# Whole-cell proteome of wild-type human HEK293 cells [1-328 of 4597]

Untreated wild-type HEK293 cells, a human embryonic kidney line, were lysed whole and their proteins measured by label-free mass spectrometry. They served as the parental control in a study of the mitochondrial small TIM chaperone Tim8b.

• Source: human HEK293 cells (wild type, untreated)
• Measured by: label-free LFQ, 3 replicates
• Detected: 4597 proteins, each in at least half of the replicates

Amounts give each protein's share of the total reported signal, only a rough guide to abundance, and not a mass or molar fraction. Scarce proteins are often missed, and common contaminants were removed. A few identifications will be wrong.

1. ACTG1	19000 ppm
2. HSP90AA1	17000 ppm
3. ENO1	17000 ppm
4. H2AC14/H2AC12/H2AJ/…	15000 ppm
5. HSPA1B/HSPA1A	15000 ppm
6. EEF1A1/EEF1A1P5	15000 ppm
7. GAPDH	13000 ppm
8. H4C1	13000 ppm
9. TUBA1B/TUBA4A	12000 ppm
10. PKM	11000 ppm
11. TUBB4B	11000 ppm
12. H2BC13/H2BC14/H2BC15/…	10000 ppm
13. EEF2	10000 ppm
14. PPIA	9600 ppm
15. CKB	9400 ppm
16. FASN	8700 ppm
17. HSP90AB1	7900 ppm
18. LDHB	7700 ppm
19. HSPA8	6700 ppm
20. PRDX1	5600 ppm
21. HSPD1	5300 ppm
22. HNRNPA1/HNRNPA1L2	5100 ppm
23. H3-3A	5100 ppm
24. ALDOA	5000 ppm
25. NCL	4700 ppm
26. EIF4A1	4500 ppm
27. GPI	4400 ppm
28. HNRNPU	4400 ppm
29. LDHA	4300 ppm
30. HNRNPA2B1	4200 ppm
31. VIM	4200 ppm
32. NME2	3900 ppm
33. ACTN4	3800 ppm
34. YWHAE	3800 ppm
35. TPI1	3700 ppm
36. RAN	3600 ppm
37. PARP1	3600 ppm
38. H1-4	3600 ppm
39. EIF5A/EIF5AL1	3500 ppm
40. NPM1	3400 ppm
41. HSP90B1	3300 ppm
42. CCT8	3300 ppm
43. PRKDC	3200 ppm
44. RPL4	3200 ppm
45. PGK1	3200 ppm
46. CLTC	3100 ppm
47. ATP5F1B	3100 ppm
48. TUBB	2900 ppm
49. CCT2	2900 ppm
50. ATP5F1A	2800 ppm
51. RPS4X	2700 ppm
52. CCT5	2700 ppm
53. HNRNPK	2600 ppm
54. RACK1	2600 ppm
55. PA2G4	2500 ppm
56. MDH2	2500 ppm
57. DHX9	2500 ppm
58. RPS3A	2500 ppm
59. RPL6	2400 ppm
60. PDIA3	2400 ppm
61. PPA1	2400 ppm
62. RPS2	2300 ppm
63. UCHL1	2300 ppm
64. ACLY	2300 ppm
65. RPL7A	2300 ppm
66. HNRNPC	2300 ppm
67. RPS3	2300 ppm
68. UBA1	2200 ppm
69. CCT3	2200 ppm
70. CCT7	2200 ppm
71. PGAM1	2200 ppm
72. FKBP4	2200 ppm
73. PFN1	2200 ppm
74. HSPA9	2200 ppm
75. ACTA1/ACTC1	2200 ppm
76. HNRNPM	2100 ppm
77. MYH9	2100 ppm
78. VCP	2100 ppm
79. TCP1	2100 ppm
80. RPL7	2100 ppm
81. PABPC1	2100 ppm
82. SYNCRIP	2000 ppm
83. DDX39B	2000 ppm
84. GDI2	2000 ppm
85. RPSA	2000 ppm
86. KPNB1	2000 ppm
87. CCT6A	1900 ppm
88. CCT4	1900 ppm
89. SLC25A5	1900 ppm
90. EEF1G	1900 ppm
91. CFL1	1900 ppm
92. DDX5	1900 ppm
93. SHMT2	1900 ppm
94. GANAB	1900 ppm
95. HSPA5	1800 ppm
96. RPS9	1800 ppm
97. RPL3	1800 ppm
98. RPL27	1800 ppm
99. XRCC6	1800 ppm
100. MATR3	1800 ppm
101. DYNC1H1	1800 ppm
102. OAT	1700 ppm
103. HSPE1	1700 ppm
104. PSMD11	1700 ppm
105. RPS8	1700 ppm
106. DDX21	1700 ppm
107. DDX3X/DDX3Y	1700 ppm
108. GLO1	1600 ppm
109. TKT	1600 ppm
110. FLNA	1600 ppm
111. SET/SETSIP	1600 ppm
112. RPL10A	1600 ppm
113. PTBP1	1600 ppm
114. HSPA4	1600 ppm
115. RPS16	1600 ppm
116. RBBP7	1600 ppm
117. IPO5	1600 ppm
118. PRDX6	1600 ppm
119. RPS7	1600 ppm
120. HNRNPA3	1600 ppm
121. PTGES3	1600 ppm
122. VDAC1	1500 ppm
123. RPLP2	1500 ppm
124. XRCC5	1500 ppm
125. PHB1	1500 ppm
126. P4HB	1500 ppm
127. AHCY	1500 ppm
128. PHGDH	1500 ppm
129. EPRS1	1500 ppm
130. GART	1500 ppm
131. CALR	1500 ppm
132. RPL13	1400 ppm
133. RPS13	1400 ppm
134. TRIM28	1400 ppm
135. MTHFD1	1400 ppm
136. TRIM4	1400 ppm
137. ILF3	1400 ppm
138. CSE1L	1400 ppm
139. RANBP1	1400 ppm
140. HINT1	1400 ppm
141. CALM3/CALM2/CALM1	1300 ppm
142. HNRNPD	1300 ppm
143. SFPQ	1300 ppm
144. RPS11	1300 ppm
145. PGD	1300 ppm
146. PRDX2	1300 ppm
147. LRPPRC	1300 ppm
148. PPP2R1A	1300 ppm
149. YWHAZ	1300 ppm
150. CAND1	1300 ppm
151. SNRNP200	1300 ppm
152. MIF	1300 ppm
153. PRPF8	1300 ppm
154. RPLP0/RPLP0P6	1300 ppm
155. HMGB1	1300 ppm
156. TUFM	1300 ppm
157. RPL17	1300 ppm
158. PEBP1	1300 ppm
159. RPL5	1200 ppm
160. TARS1	1200 ppm
161. STIP1	1200 ppm
162. EIF3A	1200 ppm
163. PARK7	1200 ppm
164. RPS6	1200 ppm
165. PLS3	1200 ppm
166. RPS12	1200 ppm
167. ANXA2/ANXA2P2	1200 ppm
168. TAGLN2	1200 ppm
169. TBCA	1200 ppm
170. HNRNPL	1200 ppm
171. RPL23A	1200 ppm
172. H2BC26/H2BC21/H2BC3/…	1100 ppm
173. SSB	1100 ppm
174. RPL12	1100 ppm
175. MYBBP1A	1100 ppm
176. NAP1L1	1100 ppm
177. RPS19	1100 ppm
178. RPS14	1100 ppm
179. SRP72	1100 ppm
180. PCNA	1100 ppm
181. RPS18	1100 ppm
182. VDAC2	1100 ppm
183. RPS15A	1100 ppm
184. CANX	1100 ppm
185. PHB2	1100 ppm
186. EIF3B	1100 ppm
187. ATIC	1100 ppm
188. SND1	1000 ppm
189. HNRNPH1	1000 ppm
190. PRDX3	1000 ppm
191. AHNAK	1000 ppm
192. RPL18	1000 ppm
193. HNRNPF	1000 ppm
194. PRMT1	1000 ppm
195. ATP1A1	1000 ppm
196. PAICS	1000 ppm
197. YARS1	990 ppm
198. CS	990 ppm
199. PCBP2	990 ppm
200. GCN1	980 ppm
201. PSAT1	970 ppm
202. ALDH18A1	970 ppm
203. ASNS	970 ppm
204. NME1	970 ppm
205. PPIB	960 ppm
206. CACYBP	960 ppm
207. RPL11	950 ppm
208. LARS1	950 ppm
209. SERBP1	950 ppm
210. EFTUD2	940 ppm
211. LMNB1	940 ppm
212. DDB1	930 ppm
213. RPL10	920 ppm
214. TRAP1	920 ppm
215. KHSRP	920 ppm
216. IARS1	900 ppm
217. RPL23	890 ppm
218. NONO	890 ppm
219. RPL22	890 ppm
220. KPNA2	880 ppm
221. RCC2	880 ppm
222. FBL	880 ppm
223. ILF2	870 ppm
224. RPS20	860 ppm
225. EIF4G1	860 ppm
226. G3BP1	860 ppm
227. HNRNPDL	860 ppm
228. ANXA5	850 ppm
229. EPPK1	840 ppm
230. CTPS1	830 ppm
231. MYH10	830 ppm
232. RPL8	820 ppm
233. RPL24	820 ppm
234. HNRNPR	820 ppm
235. PPP1CA	820 ppm
236. SPTAN1	810 ppm
237. CCDC51	810 ppm
238. RPL9	810 ppm
239. IMPDH2	810 ppm
240. MKI67	810 ppm
241. RUVBL1	800 ppm
242. RPS17	800 ppm
243. DDX17	790 ppm
244. PDCD5	790 ppm
245. RPL27A	790 ppm
246. LTA4H	780 ppm
247. TXN	780 ppm
248. RPL15	780 ppm
249. STMN1	780 ppm
250. DARS1	770 ppm
251. RPS25	770 ppm
252. RPL26	760 ppm
253. RUVBL2	760 ppm
254. LRRC59	760 ppm
255. C1QBP	760 ppm
256. XPO1	750 ppm
257. SF3B1	750 ppm
258. NASP	740 ppm
259. RPS10/RPS10P5	740 ppm
260. RPL38	740 ppm
261. DHX15	740 ppm
262. SRSF1	740 ppm
263. HSPH1	730 ppm
264. VARS1	730 ppm
265. RPS5	730 ppm
266. SF3B3	730 ppm
267. DDX1	730 ppm
268. KRT8	730 ppm
269. RPS27A/UBA52/UBB/…	730 ppm
270. AKR1B1	730 ppm
271. RARS1	730 ppm
272. UBA2	720 ppm
273. RSL1D1	720 ppm
274. ARHGDIA	720 ppm
275. RPL32	720 ppm
276. EEF1B2	710 ppm
277. PCBP1	710 ppm
278. CDK1	710 ppm
279. HPRT1	710 ppm
280. MYL6	710 ppm
281. GOT2	700 ppm
282. HNRNPAB	700 ppm
283. SSRP1	700 ppm
284. AK2	700 ppm
285. ARF1	700 ppm
286. SPTBN1	700 ppm
287. NPEPPS	690 ppm
288. PFAS	690 ppm
289. ESD	690 ppm
290. HMGCS1	690 ppm
291. PRPF19	680 ppm
292. PNP	680 ppm
293. NACA	680 ppm
294. SUPT16H	680 ppm
295. VCL	680 ppm
296. RPL13A	670 ppm
297. CAD	670 ppm
298. MACROH2A1	670 ppm
299. GLUD1/GLUD2	670 ppm
300. EIF4A3	670 ppm
301. EIF3C/EIF3CL	660 ppm
302. MSN	660 ppm
303. RPN1	660 ppm
304. PSMD2	660 ppm
305. PSMD1	650 ppm
306. SRSF3	650 ppm
307. COPA	650 ppm
308. PSMA7	650 ppm
309. H2AZ2/H2AZ1	640 ppm
310. RPL18A	640 ppm
311. MARS1	640 ppm
312. RPS24	640 ppm
313. PDIA6	640 ppm
314. RANGAP1	630 ppm
315. FSCN1	630 ppm
316. STRAP	630 ppm
317. PFKP	620 ppm
318. ST13/ST13P4/ST13P5	620 ppm
319. RPL30	620 ppm
320. PSMA1	620 ppm
321. EIF3I	610 ppm
322. RPL36	610 ppm
323. NUDC	610 ppm
324. NSUN2	610 ppm
325. PDIA4	610 ppm
326. EIF2S3/EIF2S3B	610 ppm
327. IGF2BP1	610 ppm
328. MCM4	600 ppm

Cytoskeletal actin and tubulins, glycolytic enzymes (ENO1, GAPDH, PKM, LDHB), heat shock chaperones, translation factors and histones dominate, as expected for a proliferating cell line. Creatine kinase B ranks high, which fits the partly neuronal character of HEK293 cells.